ACER1, Alkaline ceramidase 1, Homo sapiens

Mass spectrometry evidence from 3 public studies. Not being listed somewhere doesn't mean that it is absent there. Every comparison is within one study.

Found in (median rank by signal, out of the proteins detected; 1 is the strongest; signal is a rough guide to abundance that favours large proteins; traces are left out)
* skin organoid epidermis — no. 2800 of 7100 (1 study)
* organotypic epidermis — no. 3800 of 6700 (1 study)

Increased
* abrocitinib 4 weeks vs before treatment, lesional skin [skin tape strips from adults with moderate-to-severe atopic dermatitis, abrocitinib arm]: 1.7-fold (n=11)